ARHGAP15 – Rho GTPase-activating protein 15, Homo sapiens

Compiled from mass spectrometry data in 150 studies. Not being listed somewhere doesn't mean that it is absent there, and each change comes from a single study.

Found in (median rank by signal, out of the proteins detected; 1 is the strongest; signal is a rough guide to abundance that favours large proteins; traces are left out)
  JeKo-1 cells | rank 980 of 5500 (1 study)
  CD4+ CAR-T cells | rank 1000 of 5100 (1 study)
  KG-1 cells | rank 1100 of 6000 (1 study)
  THP-1 macrophages (Homo sapiens with Vaccinia virus) | rank 1300 of 7200 (1 study)
  UT-7 cells | rank 1200 of 5900 (1 study)
  KG-1a cells | rank 1200 of 6000 (1 study)
  KBM-7 cells | rank 1400 of 7500 (1 study)
  CD34+ hematopoietic stem/progenitor cells | rank 1500 of 7000 (1 study)
  CD4+CCR6+ T cells | rank 1300 of 5000 (1 study)
  SET-2 cells | rank 1400 of 5900 (1 study)
  naive T cells | rank 1400 of 5400 (1 study)
  Mono-Mac-6 cells | rank 1400 of 6000 (1 study)
  HL-60 cells | rank 1400 of 5700 (3 studies, 1100 to 1500)
  T2 cells | rank 1300 of 4700 (1 study)
  U937 cells | rank 1400 of 5400 (6 studies, 1300 to 3900)
  CD4+ T cells | rank 1700 of 7700 (3 studies, 970 to 4000)
  PLB-985 cells | rank 1500 of 5900 (1 study)
  MOLT-4 cells | rank 1500 of 5600 (2 studies)
  CD8+ T cell clones | rank 1100 of 2800 (1 study)
  MOLM-13 cells | rank 1800 of 7600 (2 studies, 1600 to 2000)
  memory T cells | rank 1600 of 5500 (1 study)
  mobilized peripheral blood CD34+ cells | rank 1900 of 8300 (1 study)
  PL-21 cells | rank 1600 of 5700 (1 study)
  SIG-M5 cells | rank 1600 of 5800 (1 study)
  TEX cells | rank 1800 of 6800 (1 study)
  Jurkat cells | rank 1700 of 6200 (15 studies, middle half 1200 to 2200)
  MM6 cells | rank 1700 of 5900 (1 study)
  leukemic stem/progenitor cells | rank 2000 of 7800 (1 study)
  THP-1 cells | rank 1700 of 5900 (13 studies, middle half 1500 to 2200)
  induced regulatory T cells | rank 1300 of 3500 (1 study)
  ML-2 cells | rank 1700 of 5800 (1 study)
  OCI-AML2 cells | rank 1700 of 5200 (2 studies)
  activated CD4+ T cells | rank 1400 of 3400 (1 study)
  OCI-AML5 cells | rank 1800 of 5900 (1 study)
  SUP-T1 cells | rank 1300 of 3100 (1 study)
  NB4 cells | rank 1700 of 4900 (2 studies, 1400 to 2000)
  ME-1 cells | rank 1800 of 5800 (1 study)
  vertebra bone marrow | rank 1800 of 5400 (1 study)
  U1 cells (Homo sapiens with Human immunodeficiency virus 1) | rank 2000 of 6400 (1 study)
  CD8+ CAR-T cells | rank 2000 of 6400 (1 study)
  skin-derived mast cells | rank 1600 of 4100 (1 study)
  EOL-1 cells | rank 2000 of 5900 (1 study)
  peripheral blood mononuclear cells | rank 2000 of 6100 (4 studies, 1600 to 2900)
  thymus | rank 1400 of 3100 (1 study)
  conventional CD4+ T cells | rank 1400 of 3000 (1 study)
  lymphoma cell lines | rank 2500 of 9100 (1 study)
  OCI-AML3 cells | rank 1900 of 5200 (2 studies, 1900 to 2000)
  AML cells | rank 2000 of 5800 (4 studies, 1200 to 3300)
  HSB-2 cells | rank 1500 of 3300 (1 study)
  HEL cells | rank 2000 of 5500 (1 study)
  intermediate monocytes | rank 1700 of 4100 (1 study)
  metastatic pancreatic ductal adenocarcinoma tumor | rank 2300 of 7000 (1 study)
  NALM-6 cells | rank 2500 of 8100 (1 study)
  pelvis bone marrow | rank 2100 of 5500 (1 study)
  regulatory T cells | rank 1600 of 3100 (1 study)
  AML blasts | rank 2100 of 5800 (2 studies, 1700 to 2600)
  blood neutrophils | rank 1700 of 3900 (8 studies, middle half 1400 to 1900)
  Kasumi-1 cells | rank 1900 of 4500 (3 studies, 1000 to 2400)
  T cells | rank 1800 of 3900 (6 studies, 1300 to 2500)
  OCI-Ly1 cells | rank 2600 of 7900 (1 study)
  neutrophils | rank 1500 of 2900 (5 studies, 1200 to 1700)
  low-density neutrophils | rank 1700 of 3200 (1 study)
  HPB-ALL cells | rank 1600 of 3200 (1 study)
  adipose tissue mast cells | rank 1600 of 3000 (1 study)
  LOUCY cells | rank 1800 of 3600 (1 study)
  SKM-1 cells | rank 2300 of 6000 (1 study)
  skin mast cells | rank 1700 of 2900 (1 study)
  PEER cells | rank 1800 of 3400 (1 study)
  RC-K8 cells | rank 2800 of 7800 (1 study)
  SD-1 cells | rank 2400 of 5700 (1 study)
  HEL92.1.7 cells | rank 2400 of 5800 (1 study)
  MV4-11 cells | rank 2600 of 6700 (5 studies, 2500 to 3000)
  chronic lymphocytic leukemia cells | rank 1900 of 3600 (2 studies, 1500 to 2300)
  T-ALL cells | rank 2800 of 7500 (1 study)
  umbilical cord blood | rank 1500 of 2200 (1 study)
  CD34+ bone marrow cells | rank 2100 of 4100 (1 study)
  Ramos cells | rank 2600 of 6600 (3 studies, 2600 to 2900)
  THP-1 macrophages | rank 2400 of 5200 (4 studies, 1300 to 2800)
  platelets | rank 2000 of 3800 (2 studies, 1400 to 2700)
  vertebra | rank 2500 of 5700 (1 study)
  THP-1 cells (Homo sapiens with Mycobacterium marinum) | rank 1800 of 3100 (1 study)
  head and neck squamous cell carcinoma tumor | rank 3200 of 9200 (1 study)
  CCRF-CEM cells | rank 2100 of 3600 (1 study)
  HMy2.C1R cells | rank 3000 of 7700 (1 study)
  CD3+ T cells | rank 1900 of 3100 (1 study)
  MEG-01 cells | rank 3000 of 7300 (2 studies, 1700 to 4300)
  peripheral blood leukemia cells | rank 2700 of 5700 (2 studies, 2600 to 2800)
  MUTZ-3 cells | rank 2300 of 4200 (1 study)
  blood platelets | rank 2200 of 3700 (2 studies, 2100 to 2200)
  spleen | rank 2000 of 3200 (1 study)
  OCI cells | rank 1900 of 2900 (1 study)
  peripheral blood leukocytes | rank 2300 of 4100 (1 study)
  pelvis | rank 2700 of 5400 (1 study)
  THP-1 cells (Homo sapiens with Semliki Forest virus) | rank 2600 of 4900 (1 study)
  MOLT-16 cells | rank 2200 of 3400 (1 study)
  melanoma | rank 3200 of 7300 (1 study)
  skull | rank 2700 of 5100 (1 study)
  SEM cells | rank 3500 of 8100 (1 study)
  RS4;11 cells | rank 3000 of 5800 (1 study)
  KARPAS-45 cells | rank 2300 of 3400 (1 study)
  bone marrow plasma cells | rank 3100 of 5900 (1 study)
  monocytes | rank 2500 of 3900 (1 study)
  mesenchymal stem cells | rank 3600 of 7500 (1 study)
  K562 cells | rank 3800 of 8300 (2 studies, 3600 to 4100)
  Burkitt lymphoma tumor | rank 3000 of 4900 (1 study)
  MM.1S cells | rank 3600 of 6400 (4 studies, 1600 to 4000)
  iPSC-derived macrophages | rank 4300 of 9100 (1 study)
  tonsil | rank 3200 of 5000 (1 study)
  peripheral blood AML blasts | rank 3400 of 5500 (1 study)
  monocyte-derived macrophages | rank 3600 of 5700 (1 study)

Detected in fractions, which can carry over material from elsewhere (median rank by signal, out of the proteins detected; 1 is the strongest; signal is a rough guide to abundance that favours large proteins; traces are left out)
  MDS-L cells, nucleus | rank 180 of 2400 (1 study)
  Jurkat cells, extracellular vesicles | rank 760 of 4100 (2 studies, 740 to 770)
  MOLM-13 cells, mitochondria | rank 630 of 2100 (1 study)
  KE-37 cells, centrosomes | rank 880 of 3000 (1 study)
  KBM-7 cells, chromatin | rank 970 of 3200 (1 study)

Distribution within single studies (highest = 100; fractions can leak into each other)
  haematopoietic and lymphoid cancer cell lines 100, central nervous system cancer cell lines 11, upper aerodigestive tract cancer cell lines 9, stomach cancer cell lines 9, down to pleura cancer cell lines 7
  KG-1 cells 100, UT-7 cells 94, KG-1a cells 93, U-937 cells 85, down to RS4;11 cells 20
  DND-41 cells 100, BE-13 cells 100, PEER cells 86, CCRF-HSB-2 cells 73, down to RCH-ACV cells 25
  Jurkat cells 100, K562 cells 5
  Jurkat cells 100, MCF7 cells 1, LNCaP cells 1, HepG2 cells 1, down to K562 cells 1
  NOMO-1 cells 100, MOLM-16 cells 49, K562 cells 8

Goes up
  14 days on 2D polystyrene vs day 0 — CD34-positive hematopoietic stem cells from mobilized peripheral blood of healthy donors, expanded in vitro — 1.7-fold (n=4)
  14 days on 3D PDMS scaffolds vs day 0 — CD34-positive hematopoietic stem cells from mobilized peripheral blood of healthy donors, expanded in vitro — 1.6-fold (n=4)

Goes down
  EBV infection (2 days) vs uninfected — primary B cells isolated from human peripheral blood and cultured — 1.6-fold (n=3)
  EBV infection (4 days) vs uninfected — primary B cells isolated from human peripheral blood and cultured — 2.1-fold (n=3)
  EBV infection (7 days) vs uninfected — primary B cells isolated from human peripheral blood and cultured — 1.9-fold (n=3)
  EBV infection (14 days) vs uninfected — primary B cells isolated from human peripheral blood and cultured — 1.8-fold (n=3)
  EBV infection (28 days) vs uninfected — primary B cells isolated from human peripheral blood and cultured — 1.9-fold (n=3)
  24 h after BCR stimulation vs before stimulation — primary chronic lymphocytic leukemia B cells from peripheral blood of patients, cultured ex vivo — 1.6-fold (n=6)
  late basophilic stage vs proerythroblast/early basophilic stage — FACS-sorted erythroid cells from in vitro differentiation of human CD34+ hematopoietic stem and progenitor cells — 1.6-fold (n=4)
  polychromatophilic stage vs late basophilic stage — FACS-sorted erythroid cells from in vitro differentiation of human CD34+ hematopoietic stem and progenitor cells — 1.5-fold (n=4)
  iPSC 201B7 vs parental dermal fibroblasts — human induced pluripotent stem cells 201B7 vs human dermal fibroblasts HDF1388 in culture — quantified only in Fibroblasts (n=3)
  CTL019 CAR-T cells (3 days) vs no CAR-T cells, non-targeting control — human JeKo-1 mantle cell lymphoma cells with CRISPR activation — 1.7-fold (n=3)
  M1 macrophages vs monocytes — monocyte-derived myeloid cells from healthy human blood donors vs monocytes from healthy human blood donors — 2.8-fold (n=3)
  M2 macrophages vs monocytes — monocyte-derived myeloid cells from healthy human blood donors vs monocytes from healthy human blood donors — 3-fold (n=3)
  CTCF degradation by IAA (12 h) vs untreated — human SEM B-cell acute lymphoblastic leukemia cells carrying an auxin-inducible degron on CTCF — 1.4-fold (n=3)
  CTCF degradation by IAA (24 h) vs untreated — human SEM B-cell acute lymphoblastic leukemia cells carrying an auxin-inducible degron on CTCF — 1.9-fold (n=3)
  CTCF degradation by IAA (48 h) vs untreated — human SEM B-cell acute lymphoblastic leukemia cells carrying an auxin-inducible degron on CTCF — 2.8-fold (n=3)
  chronic vs acute stimulation at day 6 — in vitro stimulated primary human T cells — 3.8-fold (n=3)
  chronic vs acute stimulation at day 8 — in vitro stimulated primary human T cells — 5.3-fold (n=3)
  PMA-differentiated M0 macrophages vs undifferentiated THP-1 monocytes — PMA-differentiated human THP-1 macrophages vs human THP-1 cells — 4.7-fold (n=3)

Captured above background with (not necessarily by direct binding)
  poly(I:C) vs poly(C) — nucleic acid affinity pull-downs from lysates of human THP-1 cells — quantified only in poly(I:C) (n=4)

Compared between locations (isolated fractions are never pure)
  nucleus vs cytosol, resting cells — Homo sapiens CD4+ T cells — 2-fold lower (n=3)
  membrane/organelle fraction vs cytosol, resting cells — Homo sapiens CD4+ T cells — 2.8-fold lower (n=3)

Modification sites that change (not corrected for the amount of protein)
  S212 phosphorylation (Q53QZ3): 30 min anti-IgM stimulation vs unstimulated, both with DMSO solvent — human BL-2 Burkitt lymphoma cells — 1.4-fold lower (n=2)
  S243 phosphorylation (Q53QZ3): M2a (M-CSF, then IL-4 and IL-13) vs M1 (GM-CSF, then LPS and IFN-γ) — primary human monocyte-derived macrophages differentiated in vitro from blood CD14+ monocytes — 2.5-fold higher (n=4)
  S43 phosphorylation (Q53QZ3): activation for 15 min vs unstimulated — human Jurkat T cells — 1.6-fold higher (n=3)
  S43 phosphorylation (Q53QZ3): activation for 18 h vs unstimulated — human Jurkat T cells — 1.8-fold higher (n=3)
  S43 phosphorylation (Q53QZ3): ZNF217 knockout vs wild type — human RC-K8 lymphoma cell clones — 2-fold higher (n=4)
  S64 phosphorylation (Q53QZ3): activation for 6 h vs unstimulated — human Jurkat T cells — 2.6-fold lower (n=3)
  S64 phosphorylation (Q53QZ3): activation for 18 h vs unstimulated — human Jurkat T cells — 1.7-fold lower (n=3)
  T213 phosphorylation (Q53QZ3): 30 min anti-IgM stimulation vs unstimulated, both with DMSO solvent — human BL-2 Burkitt lymphoma cells — 1.5-fold lower (n=2)
  T213 phosphorylation (Q53QZ3): CRP-XL (10 µg/ml, 5 min) vs resting — washed blood platelets from healthy adult volunteers — 1.3-fold lower (n=5)